**Kinesin family member 26B (Kif26b) in Rattus norvegicus**

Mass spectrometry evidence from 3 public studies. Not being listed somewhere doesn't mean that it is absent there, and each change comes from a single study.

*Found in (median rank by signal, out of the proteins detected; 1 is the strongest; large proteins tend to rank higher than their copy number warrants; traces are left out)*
* bone marrow mesenchymal stromal cells  rank 2600 of 7300 (1 study)

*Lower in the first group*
* lung tissue of rats | 3 h after oleic acid vs before treatment | 1.6-fold (n=3)

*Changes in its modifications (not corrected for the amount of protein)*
* S1692 phosphorylation (D4ADC4): differentiated rat L6 myotubes | hyperosmotic stress vs untreated | 3.2-fold lower (n=3)
* S1735 phosphorylation (D4ADC4): differentiated rat L6 myotubes | hyperosmotic stress vs untreated | 3.3-fold lower (n=3)